== M0Z110 (Uncharacterized protein), Hordeum vulgare ==

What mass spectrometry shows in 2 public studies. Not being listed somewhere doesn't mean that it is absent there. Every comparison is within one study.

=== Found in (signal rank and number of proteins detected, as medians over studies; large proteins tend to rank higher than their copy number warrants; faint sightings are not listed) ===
- root; no. 640 of 1900 (1 study)
- shoot; no. 870 of 1800 (1 study)
- root tip; no. 1900 of 3900 (1 study)

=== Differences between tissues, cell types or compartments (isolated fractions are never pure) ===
- shoot vs root, untreated [Hordeum vulgare]: 1.6x lower (n=3)